# BNA4 – Kynurenine 3-monooxygenase in Saccharomyces cerevisiae

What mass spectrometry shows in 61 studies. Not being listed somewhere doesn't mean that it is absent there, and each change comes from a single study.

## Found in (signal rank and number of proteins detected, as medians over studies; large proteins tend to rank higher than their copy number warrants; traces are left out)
  meiotic cells	#930 of 2600 (1 study)
  cultured cells	#1600 of 3400 (51 studies, middle half 1300 to 2000)

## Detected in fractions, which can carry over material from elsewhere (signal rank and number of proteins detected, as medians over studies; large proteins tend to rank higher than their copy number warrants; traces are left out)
  cultured cells, vacuolar membrane	#340 of 2600 (1 study)
  cultured cells, ER membranes, Rtn1 immunoisolation	#470 of 2300 (1 study)
  cultured cells, ER membranes, Elo3 immunoisolation	#500 of 2100 (1 study)
  cultured cells, mitochondria	#580 of 2800 (5 studies, 290 to 680)
  cultured cells, 3,000 g pellet	#830 of 3900 (1 study)
  cultured cells, 1,000 g pellet	#940 of 3900 (1 study)

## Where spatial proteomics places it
  mitochondrion	yeast cells

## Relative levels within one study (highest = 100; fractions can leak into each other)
  fractions of cultured cells: ER membranes, Rtn1 immunoisolation 100, carbonate-washed membranes 84, crude membranes 40, whole 22
  fractions of cultured cells: 3,000 g pellet 100, 1,000 g pellet 81, 6,000 g pellet 34, 12,000 g pellet 14, down to 78,000 g pellet 1

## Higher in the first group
  shaking vs static culture [Saccharomyces cerevisiae yeast cells grown in YPD medium]: 4.7x (n=3)
  ethanol vs glucose as carbon source, wild type [Saccharomyces cerevisiae cells]: 3.3x (n=4)
  oleate vs glucose as carbon source [whole cells of Saccharomyces cerevisiae strain BY4741]: 1.7x (n=4)

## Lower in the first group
  nitrogen limitation (C/N 30) vs carbon limitation [Saccharomyces cerevisiae chemostat cultures at dilution rate 0.2 per hour]: 2.7x (n=2)
  nitrogen limitation (C/N 50) vs carbon limitation [Saccharomyces cerevisiae chemostat cultures at dilution rate 0.2 per hour]: 3.1x (n=2)
  nitrogen limitation (C/N 115) vs carbon limitation [Saccharomyces cerevisiae chemostat cultures at dilution rate 0.2 per hour]: 3.7x (n=2)
  NatA knockout vs wild type, both grown on glycerol [BY4741 yeast cells]: 1.7x (n=3)

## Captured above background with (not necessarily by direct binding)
  Pex18-TPA pull-down vs untagged control pull-down [IgG-Sepharose affinity purifications from oleate-grown Saccharomyces cerevisiae cells]: quantified only in Pex18-TPA (n=3)
  intermembrane space APEX vs no APEX, wild type [streptavidin pull-downs of biotinylated proteins from isolated mitochondria of Saccharomyces cerevisiae]: quantified only in WT IMS-APEX (n=4)

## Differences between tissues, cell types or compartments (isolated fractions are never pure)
  Elo3-isolated ER membranes vs whole cell lysate [Saccharomyces cerevisiae cells expressing Elo3 bait grown in SCD complete medium]: 8x higher (n=3)
  Rtn1-isolated ER membranes vs whole cell lysate [Saccharomyces cerevisiae cells expressing Rtn1 bait grown in SCD complete medium]: 7.9x higher (n=3)